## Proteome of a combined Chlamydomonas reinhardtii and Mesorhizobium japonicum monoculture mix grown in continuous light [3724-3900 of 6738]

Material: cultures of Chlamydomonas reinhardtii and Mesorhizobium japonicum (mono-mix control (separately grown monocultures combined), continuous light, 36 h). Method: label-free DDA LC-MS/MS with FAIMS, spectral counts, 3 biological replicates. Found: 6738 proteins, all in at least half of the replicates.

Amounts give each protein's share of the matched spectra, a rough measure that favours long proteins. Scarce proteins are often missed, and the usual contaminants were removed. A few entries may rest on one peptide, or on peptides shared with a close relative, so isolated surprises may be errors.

id	protein name	organism	abundance (ppm)	detected in
CHLRE_10g418450v5	Uncharacterized protein	Chlamydomonas reinhardtii	63	3/3
CHLRE_09g416000v5	Uncharacterized protein	Chlamydomonas reinhardtii	63	3/3
WP_044549809.1	acetyl/propionyl/methylcrotonyl-CoA carboxylase subunit alpha	Mesorhizobium japonicum	63	3/3
CHLRE_10g426400v5	Thioredoxin domain-containing protein	Chlamydomonas reinhardtii	63	3/3
WP_010912462.1	dihydrolipoyl dehydrogenase	Mesorhizobium japonicum	63	3/3
WP_044548837.1	long-chain-fatty-acid--CoA ligase	Mesorhizobium japonicum	63	3/3
aroB	3-dehydroquinate synthase	Mesorhizobium japonicum	63	3/3
CHLRE_07g338350v5	Iron-sulfur cluster biosynthesis family	Chlamydomonas reinhardtii	63	3/3
rpmB	Large ribosomal subunit protein bL28	Mesorhizobium japonicum	63	3/3
WP_044547429.1	hypothetical protein	Mesorhizobium japonicum	63	3/3
CHLRE_17g712000v5	Uncharacterized protein	Chlamydomonas reinhardtii	63	3/3
CHLRE_11g481900v5	CID domain-containing protein	Chlamydomonas reinhardtii	63	3/3
gmk	Guanylate kinase	Mesorhizobium japonicum	63	3/3
CHLRE_11g480800v5	UTP23 sensor motif region domain-containing protein	Chlamydomonas reinhardtii	63	3/3
nuoB	NADH-quinone oxidoreductase subunit B	Mesorhizobium japonicum	63	3/3
CHLRE_17g722400v5	Cilia- and flagella-associated protein 418	Chlamydomonas reinhardtii	63	3/3
WP_010914369.1	ubiquinol oxidase subunit II	Mesorhizobium japonicum	63	3/3
WP_010910124.1	precorrin-4 C(11)-methyltransferase	Mesorhizobium japonicum	63	3/3
CHLRE_10g454650v5	Uncharacterized protein	Chlamydomonas reinhardtii	63	3/3
WP_010913383.1	tellurite resistance TerB family protein	Mesorhizobium japonicum	63	3/3
WP_010909562.1	GNAT family N-acetyltransferase	Mesorhizobium japonicum	63	3/3
CHLRE_17g730700v5	NADP-dependent oxidoreductase domain-containing protein	Chlamydomonas reinhardtii	63	3/3
WP_010912972.1	allantoinase PuuE	Mesorhizobium japonicum	63	3/3
WP_010912934.1	nucleotidyltransferase family protein	Mesorhizobium japonicum	63	3/3
CHLRE_17g734250v5	Protein kinase domain-containing protein	Chlamydomonas reinhardtii	63	3/3
gph	Phosphoglycolate phosphatase	Mesorhizobium japonicum	63	3/3
WP_010910821.1	amidase	Mesorhizobium japonicum	63	3/3
WP_010911469.1	GNAT family N-acetyltransferase	Mesorhizobium japonicum	63	3/3
rpsR	Small ribosomal subunit protein bS18	Mesorhizobium japonicum	63	3/3
WP_010912566.1	ferritin-like domain-containing protein	Mesorhizobium japonicum	63	3/3
CHLRE_13g565550v5	DNA-directed RNA polymerase RBP11-like dimerisation domain-containing protein	Chlamydomonas reinhardtii	63	3/3
WP_044550162.1	lysophospholipid acyltransferase family protein	Mesorhizobium japonicum	63	3/3
CHLRE_16g685350v5	Uncharacterized protein	Chlamydomonas reinhardtii	63	3/3
CHLRE_13g591250v5	PI3K/PI4K catalytic domain-containing protein	Chlamydomonas reinhardtii	63	3/3
WP_010910053.1	FAD-binding oxidoreductase	Mesorhizobium japonicum	63	3/3
CHLRE_14g610950v5	Proteasome subunit beta	Chlamydomonas reinhardtii	63	3/3
DRC3	Dynein regulatory complex subunit 3	Chlamydomonas reinhardtii	63	3/3
CHLRE_14g619300v5	Peptidyl-prolyl cis-trans isomerase	Chlamydomonas reinhardtii	63	3/3
CHLRE_14g623800v5	N-acetyltransferase domain-containing protein	Chlamydomonas reinhardtii	63	3/3
CHLRE_15g641800v5	Ras-related protein Rab-1	Chlamydomonas reinhardtii	63	3/3
CHLRE_12g529800v5	Flagellar associated protein	Chlamydomonas reinhardtii	63	3/3
xseB	Exodeoxyribonuclease 7 small subunit	Mesorhizobium japonicum	63	3/3
CHLRE_12g520800v5	Uncharacterized protein	Chlamydomonas reinhardtii	63	3/3
acpP	Acyl carrier protein AcpP	Mesorhizobium japonicum	63	3/3
CHLRE_19g750147v5	Uncharacterized protein	Chlamydomonas reinhardtii	63	3/3
CHLRE_12g530900v5	Uncharacterized protein	Chlamydomonas reinhardtii	63	3/3
WP_157866022.1	glycoside hydrolase family 99-like domain-containing protein	Mesorhizobium japonicum	63	3/3
CHLRE_11g479950v5	Sugar phosphate transporter domain-containing protein	Chlamydomonas reinhardtii	63	3/3
CHLRE_12g518550v5	Uncharacterized protein	Chlamydomonas reinhardtii	63	3/3
CHLRE_10g429800v5	ABC1 atypical kinase-like domain-containing protein	Chlamydomonas reinhardtii	63	3/3
CHLRE_10g426600v5	Uncharacterized protein	Chlamydomonas reinhardtii	63	3/3
CHLRE_03g189700v5	Transcriptional regulator	Chlamydomonas reinhardtii	63	3/3
CHLRE_03g170800v5	CR027 protein	Chlamydomonas reinhardtii	63	3/3
CHLRE_03g157700v5	Uncharacterized protein	Chlamydomonas reinhardtii	63	3/3
CHLRE_01g028350v5	Uncharacterized protein	Chlamydomonas reinhardtii	63	3/3
CHLRE_12g492450v5	Uncharacterized protein	Chlamydomonas reinhardtii	63	3/3
CHLRE_13g574650v5	DRBM domain-containing protein	Chlamydomonas reinhardtii	63	3/3
CHLRE_01g008000v5	K Homology domain-containing protein	Chlamydomonas reinhardtii	63	3/3
WP_244420658.1	AMP nucleosidase	Mesorhizobium japonicum	63	3/3
IFT25	Intraflagellar transport protein 25	Chlamydomonas reinhardtii	63	3/3
WP_010915870.1	hypothetical protein	Mesorhizobium japonicum	63	3/3
CHLRE_03g182100v5	Uncharacterized protein	Chlamydomonas reinhardtii	63	3/3
CHLRE_08g359100v5	Uncharacterized protein	Chlamydomonas reinhardtii	63	3/3
CHLRE_09g388060v5	VDE lipocalin domain-containing protein	Chlamydomonas reinhardtii	63	3/3
CHLRE_04g231124v5	Uncharacterized protein	Chlamydomonas reinhardtii	63	3/3
CHLRE_09g395100v5	Uncharacterized protein	Chlamydomonas reinhardtii	63	3/3
CHLRE_01g010100v5	N-acetyltransferase domain-containing protein	Chlamydomonas reinhardtii	63	3/3
CHLRE_09g396800v5	Uncharacterized protein	Chlamydomonas reinhardtii	63	3/3
CHLRE_09g398850v5	FGFR1 oncogene partner (FOP) N-terminal dimerisation domain-containing protein	Chlamydomonas reinhardtii	63	3/3
CHLRE_09g401600v5	DNA/RNA-binding protein Alba-like domain-containing protein	Chlamydomonas reinhardtii	63	3/3
CHLRE_04g214097v5	DEX1 C-terminal domain-containing protein	Chlamydomonas reinhardtii	63	3/3
CHLRE_01g021750v5	Uncharacterized protein	Chlamydomonas reinhardtii	63	3/3
CHLRE_05g241639v5	YchJ-like middle NTF2-like domain-containing protein	Chlamydomonas reinhardtii	63	3/3
CHLRE_06g282150v5	molybdopterin molybdotransferase	Chlamydomonas reinhardtii	63	3/3
CHLRE_01g038550v5	Uncharacterized protein	Chlamydomonas reinhardtii	63	3/3
CHLRE_01g049050v5	Uncharacterized protein	Chlamydomonas reinhardtii	63	3/3
CHLRE_01g047850v5	Aminotransferase class I/classII large domain-containing protein	Chlamydomonas reinhardtii	63	3/3
CHLRE_03g158500v5	Protein kinase domain-containing protein	Chlamydomonas reinhardtii	63	3/3
CHLRE_03g179901v5	Uncharacterized protein	Chlamydomonas reinhardtii	63	3/3
CHLRE_03g182900v5	Uncharacterized protein	Chlamydomonas reinhardtii	63	3/3
CHLRE_10g429150v5	anthranilate phosphoribosyltransferase	Chlamydomonas reinhardtii	63	3/3
CHLRE_03g154600v5	Uncharacterized protein	Chlamydomonas reinhardtii	63	3/3
CHLRE_02g116250v5	GatB/YqeY domain-containing protein	Chlamydomonas reinhardtii	63	3/3
CHLRE_07g329350v5	Glycosyl transferase CAP10 domain-containing protein	Chlamydomonas reinhardtii	63	3/3
CHLRE_02g108050v5	Endoplasmic reticulum transmembrane protein	Chlamydomonas reinhardtii	63	3/3
CHLRE_03g189100v5	PH domain-containing protein	Chlamydomonas reinhardtii	63	3/3
CHLRE_02g107850v5	Uncharacterized protein	Chlamydomonas reinhardtii	63	3/3
CHLRE_02g088500v5	SnoaL-like domain-containing protein	Chlamydomonas reinhardtii	63	3/3
CHLRE_07g312300v5	Uncharacterized protein	Chlamydomonas reinhardtii	63	3/3
CHLRE_03g180700v5	Uncharacterized protein	Chlamydomonas reinhardtii	63	3/3
CHLRE_07g335700v5	Uncharacterized protein	Chlamydomonas reinhardtii	63	3/3
CHLRE_08g380300v5	peptide-methionine (S)-S-oxide reductase	Chlamydomonas reinhardtii	63	3/3
CHLRE_08g378250v5	protein-histidine N-methyltransferase	Chlamydomonas reinhardtii	63	3/3
CHLRE_17g709350v5	Uncharacterized protein	Chlamydomonas reinhardtii	63	3/3
CHLRE_06g291900v5	Phosducin domain-containing protein	Chlamydomonas reinhardtii	63	3/3
CHLRE_06g278214v5	Uncharacterized protein	Chlamydomonas reinhardtii	63	3/3
RPL44	Large ribosomal subunit protein eL42	Chlamydomonas reinhardtii	63	3/3
CHLRE_16g695450v5	RRM domain-containing protein	Chlamydomonas reinhardtii	63	3/3
CHLRE_12g551500v5	J domain-containing protein	Chlamydomonas reinhardtii	63	3/3
CHLRE_08g359700v5	Lipoyl synthase, mitochondrial	Chlamydomonas reinhardtii	63	3/3
CHLRE_17g718750v5	Uncharacterized protein	Chlamydomonas reinhardtii	63	3/3
CHLRE_11g467682v5	Serine hydrolase domain-containing protein	Chlamydomonas reinhardtii	63	3/3
CHLRE_13g584250v5	Uncharacterized protein	Chlamydomonas reinhardtii	63	3/3
CHLRE_10g448051v5	CRAL-TRIO domain-containing protein	Chlamydomonas reinhardtii	63	3/3
CHLRE_09g392766v5	Uncharacterized protein	Chlamydomonas reinhardtii	63	3/3
CHLRE_07g350750v5	Ubiquinol oxidase	Chlamydomonas reinhardtii	63	3/3
CHLRE_03g200543v5	Mitochondrial carrier protein	Chlamydomonas reinhardtii	63	3/3
CHLRE_01g049600v5	CGL160/ATPI domain-containing protein	Chlamydomonas reinhardtii	63	3/3
CHLRE_01g031300v5	Protein kinase domain-containing protein	Chlamydomonas reinhardtii	63	3/3
CHLRE_17g729450v5	Chloride channel protein	Chlamydomonas reinhardtii	63	3/3
CHLRE_01g005500v5	SPX domain-containing protein	Chlamydomonas reinhardtii	63	3/3
CHLRE_12g487600v5	Cleavage and polyadenylation specificity factor subunit 2	Chlamydomonas reinhardtii	63	3/3
CHLRE_17g733950v5	Endonuclease/exonuclease/phosphatase domain-containing protein	Chlamydomonas reinhardtii	63	3/3
CHLRE_01g027200v5	Ubiquitin-conjugating enzyme E2 H	Chlamydomonas reinhardtii	63	3/3
CHLRE_09g390615v5	Fungal lipase-type domain-containing protein	Chlamydomonas reinhardtii	63	3/3
CHLRE_09g407250v5	Uncharacterized protein	Chlamydomonas reinhardtii	63	3/3
CHLRE_16g672700v5	Uncharacterized protein	Chlamydomonas reinhardtii	63	2/3
CHLRE_10g450450v5	Uncharacterized protein	Chlamydomonas reinhardtii	63	3/3
WP_010913444.1	bifunctional rhamnulose-1-phosphate aldolase/short-chain dehydrogenase	Mesorhizobium japonicum	63	3/3
CHLRE_13g576760v5	Uncharacterized protein	Chlamydomonas reinhardtii	63	3/3
CHLRE_03g156150v5	ATP-dependent RNA helicase	Chlamydomonas reinhardtii	63	3/3
CHLRE_17g699600v5	Uncharacterized protein	Chlamydomonas reinhardtii	63	3/3
WP_044550912.1	trypsin-like serine protease	Mesorhizobium japonicum	63	3/3
CHLRE_07g315400v5	Uncharacterized protein	Chlamydomonas reinhardtii	63	3/3
CHLRE_13g586450v5	N-acetyltransferase domain-containing protein	Chlamydomonas reinhardtii	63	3/3
WP_010911617.1	FadR family transcriptional regulator	Mesorhizobium japonicum	63	3/3
CHLRE_16g673953v5	peptidylprolyl isomerase	Chlamydomonas reinhardtii	63	3/3
CHLRE_02g116500v5	Carboxypeptidase	Chlamydomonas reinhardtii	63	3/3
CHLRE_14g629300v5	ubiquitinyl hydrolase 1	Chlamydomonas reinhardtii	63	3/3
WP_010915606.1	DUF177 domain-containing protein	Mesorhizobium japonicum	63	3/3
WP_010914265.1	phosphotransferase enzyme family protein	Mesorhizobium japonicum	63	3/3
CHLRE_11g467785v5	histone deacetylase	Chlamydomonas reinhardtii	63	3/3
CHLRE_14g615050v5	Ubiquitin-like domain-containing protein	Chlamydomonas reinhardtii	63	3/3
CHLRE_04g223800v5	4a-hydroxytetrahydrobiopterin dehydratase	Chlamydomonas reinhardtii	63	3/3
CHLRE_03g184550v5	DUF1995 domain-containing protein	Chlamydomonas reinhardtii	63	3/3
CHLRE_15g636050v5	TPM domain-containing protein	Chlamydomonas reinhardtii	63	3/3
CHLRE_12g537641v5	Uncharacterized protein	Chlamydomonas reinhardtii	63	3/3
CHLRE_06g256000v5	Uncharacterized protein	Chlamydomonas reinhardtii	63	3/3
CHLRE_06g251150v5	Uncharacterized protein	Chlamydomonas reinhardtii	63	3/3
CHLRE_09g393954v5	Uncharacterized protein	Chlamydomonas reinhardtii	63	3/3
WP_010912986.1	aspartate aminotransferase family protein	Mesorhizobium japonicum	63	3/3
WP_010915581.1	dihydrofolate reductase family protein	Mesorhizobium japonicum	63	3/3
rppH	RNA pyrophosphohydrolase	Mesorhizobium japonicum	63	3/3
CHLRE_01g032750v5	Uncharacterized protein	Chlamydomonas reinhardtii	63	3/3
CHLRE_07g327150v5	JmjC domain-containing protein	Chlamydomonas reinhardtii	63	3/3
CHLRE_12g507550v5	Uncharacterized protein	Chlamydomonas reinhardtii	63	3/3
CHLRE_02g146050v5	Acetyl-CoA C-acetyltransferase	Chlamydomonas reinhardtii	63	3/3
CHLRE_16g649100v5	Protein kinase domain-containing protein	Chlamydomonas reinhardtii	63	3/3
WP_010910232.1	SDR family NAD(P)-dependent oxidoreductase	Mesorhizobium japonicum	63	3/3
CHLRE_06g280850v5	Proteasome subunit beta	Chlamydomonas reinhardtii	63	3/3
WP_010911292.1	flagellar hook protein FlgE	Mesorhizobium japonicum	63	3/3
CHLRE_10g455500v5	Uncharacterized protein	Chlamydomonas reinhardtii	63	3/3
WP_157866130.1	glycosyltransferase	Mesorhizobium japonicum	63	3/3
CHLRE_14g612500v5	Protein farnesyltransferase subunit beta	Chlamydomonas reinhardtii	63	3/3
CHLRE_07g336450v5	Uncharacterized protein	Chlamydomonas reinhardtii	63	3/3
CHLRE_08g383450v5	FIST domain-containing protein	Chlamydomonas reinhardtii	63	3/3
WP_044548436.1	ROK family protein	Mesorhizobium japonicum	63	3/3
WP_010913087.1	phosphoribosyltransferase	Mesorhizobium japonicum	63	3/3
CHLRE_12g536500v5	Uncharacterized protein	Chlamydomonas reinhardtii	63	3/3
WP_010914740.1	efflux RND transporter periplasmic adaptor subunit	Mesorhizobium japonicum	63	3/3
CHLRE_03g202400v5	Mitochondrial carrier protein	Chlamydomonas reinhardtii	63	3/3
CHLRE_04g217915v5	Formate nitrite transporter	Chlamydomonas reinhardtii	63	3/3
CHLRE_12g493150v5	Vitamin K epoxide reductase domain-containing protein	Chlamydomonas reinhardtii	63	3/3
CHLRE_02g141900v5	GOLD domain-containing protein	Chlamydomonas reinhardtii	63	3/3
CHLRE_05g237700v5	Nucleolar protein 10	Chlamydomonas reinhardtii	63	3/3
CHLRE_17g697050v5	Uncharacterized protein	Chlamydomonas reinhardtii	63	3/3
CHLRE_09g396100v5	Pherophorin domain-containing protein	Chlamydomonas reinhardtii	63	3/3
CHLRE_11g468700v5	Coenzyme F420 hydrogenase	Chlamydomonas reinhardtii	63	3/3
CHLRE_02g081450v5	Large ribosomal subunit protein bL25 beta domain-containing protein	Chlamydomonas reinhardtii	63	3/3
tgt	Queuine tRNA-ribosyltransferase	Mesorhizobium japonicum	63	3/3
CHLRE_16g650050v5	Rhodanese domain-containing protein	Chlamydomonas reinhardtii	63	3/3
CHLRE_09g388615v5	Protein pelota homolog	Chlamydomonas reinhardtii	63	3/3
CHLRE_02g100050v5	Prolyl 4-hydroxylase alpha subunit domain-containing protein	Chlamydomonas reinhardtii	63	3/3
CHLRE_11g477150v5	Uncharacterized protein	Chlamydomonas reinhardtii	63	3/3
CHLRE_12g534350v5	3-hydroxybutyryl-CoA dehydrogenase	Chlamydomonas reinhardtii	63	3/3
CHLRE_10g435200v5	Uncharacterized protein	Chlamydomonas reinhardtii	62	2/3
CHLRE_12g519300v5	Uncharacterized protein	Chlamydomonas reinhardtii	62	2/3